# 26S proteasome regulatory subunit 6A (tbp1) in Schizosaccharomyces pombe

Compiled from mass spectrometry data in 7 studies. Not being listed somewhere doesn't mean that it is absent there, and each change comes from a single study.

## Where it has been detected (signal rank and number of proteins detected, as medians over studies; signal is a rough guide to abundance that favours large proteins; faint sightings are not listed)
- cultured cells	no. 550 of 1800 (4 studies, 140 to 680)

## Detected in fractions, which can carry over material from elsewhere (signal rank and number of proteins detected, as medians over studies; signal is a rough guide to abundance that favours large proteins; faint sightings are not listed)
- cultured cells, culture medium	no. 700 of 2800 (1 study)

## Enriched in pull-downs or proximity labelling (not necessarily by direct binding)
- Ino80-3HA pull-down vs untagged control, in anti-HA pull-downs from fission yeast cells: quantified only in Ino80-HA bait (n=3)
- Epe1-GFP pull-down vs untagged control, in anti-GFP pull-downs from Schizosaccharomyces pombe cells: 2.2-fold (n=3)
- Epe1ΔN150-GFP pull-down vs untagged control, in anti-GFP pull-downs from Schizosaccharomyces pombe cells: 3.6-fold (n=3)